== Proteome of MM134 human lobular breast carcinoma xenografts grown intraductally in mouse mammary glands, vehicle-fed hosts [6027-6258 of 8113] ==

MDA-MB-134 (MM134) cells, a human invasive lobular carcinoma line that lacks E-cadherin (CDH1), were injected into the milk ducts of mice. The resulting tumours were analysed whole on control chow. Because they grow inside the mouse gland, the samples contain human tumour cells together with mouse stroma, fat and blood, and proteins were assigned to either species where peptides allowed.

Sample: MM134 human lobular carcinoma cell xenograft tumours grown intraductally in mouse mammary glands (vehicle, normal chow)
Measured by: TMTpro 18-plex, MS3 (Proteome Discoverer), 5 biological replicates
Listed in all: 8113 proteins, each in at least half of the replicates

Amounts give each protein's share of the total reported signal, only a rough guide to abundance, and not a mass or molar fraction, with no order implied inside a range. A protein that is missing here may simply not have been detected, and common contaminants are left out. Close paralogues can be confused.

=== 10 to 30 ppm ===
Abhd11 from Mus musculus
ABHD12 from Homo sapiens
Abi1 from Mus musculus
ABI2 from Homo sapiens
Acacb from Mus musculus
ACBD6 from Homo sapiens
Acot8 from Mus musculus
ACSF3 from Homo sapiens
Actr3 from Mus musculus
ADD2 from Homo sapiens
Adhfe1 from Mus musculus
ADIPOR1 from Homo sapiens
AGPAT3 from Homo sapiens
Akr1b7 from Mus musculus
AKT1S1 from Homo sapiens
Alcam from Mus musculus
Aldh3a1 from Mus musculus
Apbb1ip from Mus musculus
Apoc1 from Mus musculus
Arhgap25 from Mus musculus
ARHGEF2 from Homo sapiens
ARIH2 from Homo sapiens
ATF2 from Homo sapiens
Atl2 from Mus musculus
ATP2A3 from Homo sapiens
Atp6v1a from Mus musculus
ATPAF1 from Homo sapiens
BAG5 from Homo sapiens
BCL7C from Homo sapiens
BET1L from Homo sapiens
Bet1l from Mus musculus
BICD2 from Homo sapiens
CBX4 from Homo sapiens
CCDC127 from Homo sapiens
Cct3 from Mus musculus
CD99L2 from Homo sapiens
CDC42EP3 from Homo sapiens
CDCA3 from Homo sapiens
CDK9 from Homo sapiens
CDKL5 from Homo sapiens
Cdkn2c from Mus musculus
CFAP410 from Homo sapiens
CHAC2 from Homo sapiens
Chchd6 from Mus musculus
CHMP1A from Homo sapiens
Chp1 from Mus musculus
Clock from Mus musculus
Cltc from Mus musculus
Colec12 from Mus musculus
Commd4 from Mus musculus
COPB2 from Homo sapiens
Coq3 from Mus musculus
Cpa3 from Mus musculus
CPQ from Homo sapiens
CTNNBL1 from Homo sapiens
CXorf38 from Homo sapiens
CYBC1 from Homo sapiens
DAGLB from Homo sapiens
DDX56 from Homo sapiens
DENND10P1 from Homo sapiens
DENND4A from Homo sapiens
DIS3 from Homo sapiens
DNAAF10 from Homo sapiens
Dnajc1 from Mus musculus
Dnajc3 from Mus musculus
Dpt from Mus musculus
DTNBP1 from Homo sapiens
Eif2s1 from Mus musculus
ESF1 from Homo sapiens
EXOC5 from Homo sapiens
Exoc8 from Mus musculus
Exosc6 from Mus musculus
Fap from Mus musculus
Fbln2 from Mus musculus
Fech from Mus musculus
FHL3 from Homo sapiens
Fkbp5 from Mus musculus
FNBP1 from Homo sapiens
Fyb1 from Mus musculus
Gaa from Mus musculus
Galk1 from Mus musculus
Gfm1 from Mus musculus
Gfus from Mus musculus
GGPS1 from Homo sapiens
GLG1 from Homo sapiens
Gmfb from Mus musculus
GNA11 from Homo sapiens
GNAI3 from Homo sapiens
Golga3 from Mus musculus
GRHL1 from Homo sapiens
H2-Ab1 from Mus musculus
Hdac11 from Mus musculus
HDAC3 from Homo sapiens
Hdac5 from Mus musculus
HLA-C from Homo sapiens
HMG20B from Homo sapiens
Hp1bp3 from Mus musculus
Hsd17b11 from Mus musculus
HSD3B7 from Homo sapiens
HTRA2 from Homo sapiens
IFT43 from Homo sapiens
IFT56 from Homo sapiens
Igfbp5 from Mus musculus
Impact from Mus musculus
INTS3 from Homo sapiens
KIF21A from Homo sapiens
KIF23 from Homo sapiens
KIFBP from Homo sapiens
Lamtor1 from Mus musculus
LAMTOR3 from Homo sapiens
Ldah from Mus musculus
LENG8 from Homo sapiens
LIMD1 from Homo sapiens
LIN54 from Homo sapiens
LONP2 from Homo sapiens
MAGT1 from Homo sapiens
MAN1A1 from Homo sapiens
MAP2 from Homo sapiens
MCM3AP from Homo sapiens
Mecr from Mus musculus
Mpi from Mus musculus
MRNIP from Homo sapiens
MRPS30 from Homo sapiens
Mrrf from Mus musculus
MSI1 from Homo sapiens
MSL1 from Homo sapiens
MUCL1 from Homo sapiens
Myadm from Mus musculus
MYL9 from Homo sapiens
Nadk2 from Mus musculus
NBEA from Homo sapiens
NCAPH from Homo sapiens
Ncf4 from Mus musculus
NDUFB4 from Homo sapiens
Ngp from Mus musculus
Nono from Mus musculus
Npc1 from Mus musculus
Npepps from Mus musculus
Nup133 from Mus musculus
OAS2 from Homo sapiens
OPA1 from Homo sapiens
OPLAH from Homo sapiens
Osbpl11 from Mus musculus
OSBPL6 from Homo sapiens
OSCP1 from Homo sapiens
P4ha1 from Mus musculus
PACS1 from Homo sapiens
PAFAH1B1 from Homo sapiens
PGAP1 from Homo sapiens
Phkb from Mus musculus
Pin4 from Mus musculus
Plbd1 from Mus musculus
PLEKHM2 from Homo sapiens
PLXNB3 from Homo sapiens
PLXND1 from Homo sapiens
PNPLA6 from Homo sapiens
POGLUT1 from Homo sapiens
Poglut3 from Mus musculus
Polr2c from Mus musculus
POMGNT1 from Homo sapiens
Ppat from Mus musculus
Ppcs from Mus musculus
PPM1H from Homo sapiens
PPM1L from Homo sapiens
PRDX4 from Homo sapiens
PRKACB from Homo sapiens
Psme2 from Mus musculus
PTGR3 from Homo sapiens
Ptk7 from Mus musculus
Pxk from Mus musculus
UPF0449 protein C19orf25 homolog (Q9D7E4) from Mus musculus
Rab3il1 from Mus musculus
RAB3IP from Homo sapiens
RABEPK from Homo sapiens
Rarres2 from Mus musculus
Rbp1 from Mus musculus
Rftn1 from Mus musculus
RFX1 from Homo sapiens
Rpl18a from Mus musculus
Rps27a from Mus musculus
RRAGA from Homo sapiens
Sacm1l from Mus musculus
SDHAF2 from Homo sapiens
SEC11C from Homo sapiens
Sel1l from Mus musculus
SELENOW from Homo sapiens
Sema3c from Mus musculus
SFSWAP from Homo sapiens
SGPL1 from Homo sapiens
SIPA1 from Homo sapiens
Sirt2 from Mus musculus
Slc12a6 from Mus musculus
SLC25A36 from Homo sapiens
Slc27a1 from Mus musculus
SLC27A1 from Homo sapiens
SLC33A1 from Homo sapiens
SLC41A3 from Homo sapiens
SLC7A5 from Homo sapiens
Snd1 from Mus musculus
SP6 from Homo sapiens
SSBP4 from Homo sapiens
STX17 from Homo sapiens
STXBP2 from Homo sapiens
Sugt1 from Mus musculus
Swap70 from Mus musculus
TAP1 from Homo sapiens
TAP2 from Homo sapiens
TFAP4 from Homo sapiens
THADA from Homo sapiens
Thoc1 from Mus musculus
Timm44 from Mus musculus
TMEM259 from Homo sapiens
Tpp1 from Mus musculus
TRAF3IP1 from Homo sapiens
TRIO from Homo sapiens
Txndc12 from Mus musculus
UBE2R2 from Homo sapiens
Ube2v1 from Mus musculus
URB2 from Homo sapiens
VAV3 from Homo sapiens
VPS33B from Homo sapiens
VTI1A from Homo sapiens
VWA1 from Homo sapiens
WDR13 from Homo sapiens
Wdr44 from Mus musculus
WDR7 from Homo sapiens
XDH from Homo sapiens
Zc3h15 from Mus musculus
ZC3H8 from Homo sapiens
ZFAND5 from Homo sapiens
ZNF451 from Homo sapiens
ZNF574 from Homo sapiens